## Arfgef3 ARFGEF family member 3, Rattus norvegicus [A0A8I5ZMK5]

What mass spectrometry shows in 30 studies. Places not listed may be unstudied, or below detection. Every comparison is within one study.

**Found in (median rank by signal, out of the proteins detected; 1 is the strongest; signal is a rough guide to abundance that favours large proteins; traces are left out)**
- neurointermediate lobe of pituitary: #170 of 7000 (1 study)
- nucleus accumbens: #1100 of 5900 (2 studies, 420 to 1800)
- INS-1 cells: #1100 of 5000 (1 study)
- medial prefrontal cortex: #1400 of 4500 (1 study)
- prostate: #1400 of 3900 (1 study)
- frontal cortex: #1900 of 5800 (2 studies, 1200 to 2700)
- INS-1E cells: #2600 of 10000 (1 study)
- cortical neurons: #2000 of 4700 (1 study)
- hippocampus: #2000 of 4400 (7 studies, 1300 to 3200)
- kidney: #2600 of 7300 (3 studies, 2500 to 3000)
- cerebral cortex: #2000 of 3900 (1 study)
- medial amygdala: #2300 of 4500 (1 study)
- brain: #2200 of 3900 (3 studies, 1600 to 2500)
- submandibular gland: #2400 of 4700 (1 study)
- cultured neuronal cells: #2900 of 6300 (1 study)
- spinal cord: #3100 of 6700 (2 studies, 2000 to 4100)
- PC12 cells: #2600 of 3900 (1 study)
- kidney tubules: #3200 of 5900 (1 study)
- cerebellar white matter: #3000 of 4900 (1 study)
- cerebellum molecular layer: #3200 of 5100 (1 study)
- trigeminal ganglion: #3100 of 4800 (1 study)

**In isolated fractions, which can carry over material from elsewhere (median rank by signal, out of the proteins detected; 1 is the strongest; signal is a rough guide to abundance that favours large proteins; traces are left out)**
- frontal cortex, synaptosomes: #1400 of 6700 (1 study)
- INS-1E cells, membranes: #1900 of 9300 (1 study)

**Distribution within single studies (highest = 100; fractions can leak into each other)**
- fractions of INS-1E cells: membranes 100, cytoplasm 74, whole 67, nucleus 21

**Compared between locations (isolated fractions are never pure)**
- nucleus vs total lysate, in Rattus norvegicus INS-1E cells: 3.3× lower (n=3)
- tubules vs glomeruli, after ex vivo perifusion, in Rattus norvegicus: 11× higher (n=3)